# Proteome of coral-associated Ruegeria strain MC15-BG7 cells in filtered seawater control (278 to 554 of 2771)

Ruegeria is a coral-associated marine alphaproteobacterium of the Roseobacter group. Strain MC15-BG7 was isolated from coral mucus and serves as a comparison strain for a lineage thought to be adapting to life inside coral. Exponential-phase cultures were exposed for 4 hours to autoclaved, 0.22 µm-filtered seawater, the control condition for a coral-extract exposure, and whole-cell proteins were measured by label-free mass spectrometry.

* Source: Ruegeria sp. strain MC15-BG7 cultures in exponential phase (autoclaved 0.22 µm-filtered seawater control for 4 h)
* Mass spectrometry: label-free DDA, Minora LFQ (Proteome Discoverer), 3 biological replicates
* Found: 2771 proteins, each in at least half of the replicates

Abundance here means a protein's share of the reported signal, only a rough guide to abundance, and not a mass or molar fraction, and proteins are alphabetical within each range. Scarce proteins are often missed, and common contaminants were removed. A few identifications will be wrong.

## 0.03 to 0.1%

| Id | Name |
| --- | --- |
| A5_00048 | DNA gyrase subunit B |
| A5_00055 | 30S ribosomal protein S20 |
| A5_00147 | Aromatic-amino-acid aminotransferase |
| A5_00151 | Dihydroxy-acid dehydratase |
| A5_00155 | Lysine 6-dehydrogenase |
| A5_00196 | Monocarboxylate 2-oxoacid-binding periplasmic protein |
| A5_00231 | 2-hydroxy-3-oxopropionate reductase |
| A5_00394 | ATP-dependent protease subunit HslV |
| A5_00600 | Glycerol kinase |
| A5_00652 | HTH-type transcriptional regulator DmlR |
| A5_00666 | Peroxiredoxin |
| A5_00767 | Putrescine-binding periplasmic protein SpuD |
| A5_00791 | hypothetical protein |
| A5_00887 | hypothetical protein |
| A5_00907 | DNA-directed RNA polymerase subunit beta' |
| A5_00921 | 50S ribosomal protein L23 |
| A5_00950 | 30S ribosomal protein S11 |
| A5_01182 | Translation initiation factor IF-1 |
| A5_01210 | Iron-sulfur cluster carrier protein |
| A5_01215 | 50S ribosomal protein L19 |
| A5_01241 | ATP synthase subunit b |
| A5_01466 | ATP synthase gamma chain |
| A5_01478 | putative manganese-dependent inorganic pyrophosphatase |
| A5_01619 | Transcriptional regulatory protein PmpR |
| A5_01649 | Proline--tRNA ligase |
| A5_01657 | hypothetical protein |
| A5_01719 | hypothetical protein |
| A5_01748 | Uracil phosphoribosyltransferase |
| A5_01767 | Trifunctional nucleotide phosphoesterase protein YfkN |
| A5_01849 | Flavin-dependent thymidylate synthase |
| A5_01850 | Cold shock protein CspA |
| A5_01900 | Modulator of FtsH protease HflC |
| A5_02008 | 26 kDa periplasmic immunogenic protein |
| A5_02052 | Ornithine cyclodeaminase |
| A5_02062 | Efflux pump membrane transporter BepG |
| A5_02220 | Glyceraldehyde-3-phosphate dehydrogenase 1 |
| A5_02225 | Transketolase 1 |
| A5_02374 | Phospho-2-dehydro-3-deoxyheptonate aldolase |
| A5_02418 | hypothetical protein |
| A5_02474 | Citrate synthase |
| A5_02557 | Sec-independent protein translocase protein TatA |
| A5_02639 | Arginine--tRNA ligase |
| A5_02706 | 1-deoxy-D-xylulose-5-phosphate synthase |
| A5_02744 | 30S ribosomal protein S6 |
| A5_02751 | hypothetical protein |
| A5_02837 | RNA polymerase sigma factor RpoD |
| A5_03355 | putative succinyl-CoA:3-ketoacid coenzyme A transferase subunit A |
| A5_03369 | hypothetical protein |
| A5_03554 | hypothetical protein |
| A5_03583 | Glutamate--tRNA ligase 1 |
| A5_03645 | Succinate dehydrogenase iron-sulfur subunit |
| A5_03661 | Dihydrolipoyllysine-residue succinyltransferase component of 2-oxoglutarate dehydrogenase complex |
| A5_03670 | hypothetical protein |
| A5_03681 | Acetyl-CoA acetyltransferase |
| A5_03737 | Alanine dehydrogenase |
| A5_03772 | hypothetical protein |
| A5_03794 | hypothetical protein |
| A5_04079 | Periplasmic murein peptide-binding protein |
| A5_04094 | Aspartate/alanine antiporter |
| A5_04163 | hypothetical protein |
| A5_04290 | Solute-binding protein |
| A5_04324 | Glycine cleavage system H protein |
| B4_00162 | Protein translocase subunit SecE |
| B4_00196 | 30S ribosomal protein S3 |
| B4_00207 | 50S ribosomal protein L5 |
| B4_00211 | 50S ribosomal protein L18 |
| B4_00643 | ATP-dependent Clp protease ATP-binding subunit ClpA |
| B4_00679 | putative bifunctional SAT/APS kinase |
| B4_00741 | Bifunctional protein PutA |
| B4_01535 | Fructose-1,6-bisphosphatase class 2 |
| B4_01544 | Glutamate dehydrogenase |
| B4_01640 | Ketol-acid reductoisomerase (NADP(+)) |
| B4_01671 | Oligoendopeptidase F, plasmid |
| B4_01686 | 4-hydroxyphenylpyruvate dioxygenase |
| B4_01866 | Lon protease |
| B4_01881 | Putative 3-oxopropanoate dehydrogenase |
| B4_01888 | Glyceraldehyde-3-phosphate dehydrogenase 2 |
| B4_01993 | Leucine-, isoleucine-, valine-, threonine-, and alanine-binding protein |
| B4_02005 | 50S ribosomal protein L27 |
| B4_02030 | Phosphate regulon transcriptional regulatory protein PhoB |
| B4_02031 | Phosphate-specific transport system accessory protein PhoU |
| B4_02035 | Protein SphX |
| B4_02168 | Citrate synthase |
| B4_02418 | hypothetical protein |
| B4_02456 | Dihydrolipoyllysine-residue acetyltransferase component of pyruvate dehydrogenase complex |
| B4_02577 | P-loop guanosine triphosphatase YjiA |
| B4_02631 | Putative acyltransferase |
| B4_02651 | Serine hydroxymethyltransferase 2 |
| B4_02700 | Biotin carboxyl carrier protein of acetyl-CoA carboxylase |
| B4_02823 | Formate--tetrahydrofolate ligase |
| B4_02828 | Peptidoglycan-associated lipoprotein |
| B4_02843 | Transaldolase |
| B4_02889 | Tryptophan synthase beta chain |
| B4_02903 | S-adenosylmethionine synthase |
| B4_02908 | PhoH-like protein |
| B4_03050 | ATP synthase subunit b |
| B4_03092 | hypothetical protein |
| B4_03171 | Cytochrome c1 |
| B4_03173 | Ubiquinol-cytochrome c reductase iron-sulfur subunit |
| B4_03180 | Corrinoid adenosyltransferase |
| B4_03382 | Bacterioferritin |
| B4_03708 | Alanine dehydrogenase |
| B4_03872 | Glutathione-binding protein GsiB |
| B4_04030 | hypothetical protein |
| B4_04359 | Protein translocase subunit SecA |
| B4_04402 | Argininosuccinate synthase |
| B4_04540 | hypothetical protein |
| B4_04596 | Copper-binding lipoprotein NosL |
| B4_04765 | hypothetical protein |
| B4_04776 | S-(hydroxymethyl)glutathione dehydrogenase |
| BG7_00066 | 3-hydroxyacyl-[acyl-carrier-protein] dehydratase FabZ |
| BG7_00090 | hypothetical protein |
| BG7_00124 | Phosphate-specific transport system accessory protein PhoU |
| BG7_00216 | hypothetical protein |
| BG7_00242 | hypothetical protein |
| BG7_00252 | Transketolase 1 |
| BG7_00255 | Glyceraldehyde-3-phosphate dehydrogenase 2 |
| BG7_00289 | C4-dicarboxylate-binding periplasmic protein DctP |
| BG7_00379 | Efflux pump periplasmic linker BepF |
| BG7_00389 | Arginase |
| BG7_00390 | hypothetical protein |
| BG7_00436 | 26 kDa periplasmic immunogenic protein |
| BG7_00438 | 4-hydroxyphenylpyruvate dioxygenase |
| BG7_00445 | Ferredoxin-2 |
| BG7_00449 | hypothetical protein |
| BG7_00455 | dTDP-3,4-didehydro-2,6-dideoxy-alpha-D-glucose 3-reductase |
| BG7_00461 | hypothetical protein |
| BG7_00507 | hypothetical protein |
| BG7_00526 | Modulator of FtsH protease HflC |
| BG7_00528 | Glutathione amide reductase |
| BG7_00545 | Bacterioferritin |
| BG7_00579 | hypothetical protein |
| BG7_00593 | V-type proton ATPase subunit E |
| BG7_00611 | D-xylose-binding periplasmic protein |
| BG7_00740 | hypothetical protein |
| BG7_00900 | hypothetical protein |
| BG7_00966 | Monocarboxylate 2-oxoacid-binding periplasmic protein |
| BG7_00978 | Glutathione hydrolase proenzyme |
| BG7_01035 | Ornithine carbamoyltransferase, catabolic |
| BG7_01066 | hypothetical protein |
| BG7_01084 | hypothetical protein |
| BG7_01087 | 50S ribosomal protein L28 |
| BG7_01160 | Type 3 secretion system secretin |
| BG7_01181 | Tol-Pal system protein TolB |
| BG7_01217 | hypothetical protein |
| BG7_01237 | 50S ribosomal protein L25 |
| BG7_01263 | tRNA-2-methylthio-N(6)-dimethylallyladenosine synthase |
| BG7_01269 | 3-oxoacyl-[acyl-carrier-protein] synthase 1 |
| BG7_01393 | ATP synthase subunit b' |
| BG7_01429 | hypothetical protein |
| BG7_01451 | hypothetical protein |
| BG7_01533 | Purine-binding protein |
| BG7_01582 | Cold shock protein CspA |
| BG7_01590 | Ribonuclease BN |
| BG7_01612 | hypothetical protein |
| BG7_01614 | Glutathione synthetase |
| BG7_01665 | hypothetical protein |
| BG7_01684 | Acetyl-CoA acetyltransferase |
| BG7_01742 | Alanine dehydrogenase |
| BG7_01805 | Periplasmic oligopeptide-binding protein |
| BG7_02016 | putative enoyl-CoA hydratase echA8 |
| BG7_02041 | Translation initiation factor IF-2 |
| BG7_02092 | Ribosomal silencing factor RsfS |
| BG7_02103 | 3-isopropylmalate dehydrogenase |
| BG7_02108 | 3-mercaptopyruvate sulfurtransferase |
| BG7_02147 | hypothetical protein |
| BG7_02157 | hypothetical protein |
| BG7_02180 | ATP-dependent protease ATPase subunit HslU |
| BG7_02185 | hypothetical protein |
| BG7_02198 | Chromosome-partitioning protein ParB |
| BG7_02232 | hypothetical protein |
| BG7_02242 | Chaperone protein DnaK |
| BG7_02246 | Taurine-binding periplasmic protein |
| BG7_02263 | putative parvulin-type peptidyl-prolyl cis-trans isomerase |
| BG7_02314 | Corrinoid adenosyltransferase |
| BG7_02322 | Ubiquinol-cytochrome c reductase iron-sulfur subunit |
| BG7_02412 | hypothetical protein |
| BG7_02420 | hypothetical protein |
| BG7_02471 | hypothetical protein |
| BG7_02477 | Manganese-binding lipoprotein MntA |
| BG7_02561 | hypothetical protein |
| BG7_02631 | Sulfoacetaldehyde acetyltransferase |
| BG7_02636 | hypothetical protein |
| BG7_02638 | hypothetical protein |
| BG7_02651 | hypothetical protein |
| BG7_02661 | hypothetical protein |
| BG7_02663 | Cbb3-type cytochrome c oxidase subunit CcoP |
| BG7_02686 | Elongation factor G |
| BG7_02702 | 50S ribosomal protein L5 |
| BG7_02718 | Adenylate kinase |
| BG7_02842 | ATP synthase subunit delta |
| BG7_02844 | ATP synthase gamma chain |
| BG7_02846 | ATP synthase epsilon chain |
| BG7_02849 | Ribose-phosphate pyrophosphokinase |
| BG7_02863 | 10 kDa chaperonin 1 |
| BG7_02926 | Disulfide-bond oxidoreductase YghU |
| BG7_02936 | Monocarboxylate 2-oxoacid-binding periplasmic protein |
| BG7_03121 | hypothetical protein |
| BG7_03122 | 1-deoxy-D-xylulose-5-phosphate synthase |
| BG7_03181 | Acylamidase |
| BG7_03314 | Sarcosine oxidase subunit alpha |
| BG7_03315 | hypothetical protein |
| BG7_03328 | Outer membrane protein assembly factor BamB |
| BG7_03375 | hypothetical protein |
| BG7_03377 | 30S ribosomal protein S6 |
| BG7_03400 | Peptidyl-prolyl cis-trans isomerase cyp18 |
| BG7_03455 | RNA polymerase-binding transcription factor DksA |
| BG7_03506 | hypothetical protein |
| BG7_03512 | cytosol aminopeptidase |
| BG7_03623 | Citrate synthase |
| BG7_03662 | 8-demethyl-8-(2,3-dimethoxy-alpha-L-rhamnosyl)-tetracenomycin-C 4'-O-methyltransferase |
| BG7_03695 | Serine/threonine-protein kinase PknD |
| BG7_03704 | hypothetical protein |
| BG7_03816 | hypothetical protein |
| BG7_03903 | hypothetical protein |
| BG7_03993 | hypothetical protein |
| BG7_04061 | hypothetical protein |
| BG7_04088 | hypothetical protein |
| BG7_04120 | hypothetical protein |
| BG7_04174 | hypothetical protein |
| BG7_04180 | hypothetical protein |
| BG7_04208 | hypothetical protein |
| BG7_04285 | putative phosphite transport system-binding protein PtxB |
| BG7_04307 | Protein VirD4 |
| BG7_04310 | hypothetical protein |
| BG7_04327 | O-ureido-L-serine synthase |
| BG7_04330 | hypothetical protein |
| BG7_04356 | hypothetical protein |
| ENSBTAP00000022763 | ALB:p, Bos taurus albumin |

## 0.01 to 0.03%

| Id | Protein name |
| --- | --- |
| A5_00148 | 3-mercaptopyruvate sulfurtransferase |
| A5_00919 | 50S ribosomal protein L3 |
| A5_01464 | ATP synthase subunit delta |
| A5_02261 | Fumarate hydratase class II |
| A5_02461 | Xanthine phosphoribosyltransferase |
| A5_02754 | Glutamine synthetase |
| A5_02832 | Transcriptional repressor NrdR |
| A5_03243 | Malate synthase G |
| A5_03351 | Cytochrome c oxidase subunit 2 |
| A5_03356 | putative succinyl-CoA:3-ketoacid coenzyme A transferase subunit B |
| A5_03363 | hypothetical protein |
| A5_03380 | Peptidoglycan-associated lipoprotein |
| A5_03695 | Transcription elongation factor GreA |
| A5_03735 | Polyphosphate:NDP phosphotransferase 1 |
| A5_04065 | hypothetical protein |
| B4_00189 | 50S ribosomal protein L4 |
| B4_00405 | Putative 2-hydroxyacid dehydrogenase |
| B4_00817 | UDP-glucose 4-epimerase |
| B4_01743 | Methionine--tRNA ligase |
| B4_02365 | hypothetical protein |
| B4_02616 | Trifunctional nucleotide phosphoesterase protein YfkN |
| B4_02701 | Biotin carboxylase |
| B4_03387 | Carboxynorspermidine synthase |
| B4_03450 | hypothetical protein |
| B4_04437 | hypothetical protein |
| B4_04726 | Beta-ketothiolase BktB |
| BG7_00171 | Alanine--tRNA ligase |
| BG7_00737 | NADH-quinone oxidoreductase chain 3 |
| BG7_01159 | hypothetical protein |
| BG7_01162 | hypothetical protein |
| BG7_01163 | hypothetical protein |
| BG7_01173 | Bifunctional protein FolD protein |
| BG7_01430 | hypothetical protein |
| BG7_01771 | Porphobilinogen deaminase |
| BG7_02107 | Aromatic-amino-acid aminotransferase |
| BG7_02204 | Protein GrpE |
| BG7_02351 | S-(hydroxymethyl)glutathione dehydrogenase |
| BG7_02590 | Chaperedoxin |
| BG7_02679 | Arylsulfatase |
| BG7_03020 | Fructose import binding protein FrcB |
| BG7_03371 | Trigger factor |
| BG7_03592 | Pseudouridine-5'-phosphate glycosidase |
| BG7_03618 | hypothetical protein |
| BG7_03694 | hypothetical protein |
| BG7_03703 | hypothetical protein |
| BG7_04040 | hypothetical protein |
| BG7_04086 | hypothetical protein |
| BG7_04233 | Glucose-1-phosphate thymidylyltransferase 2 |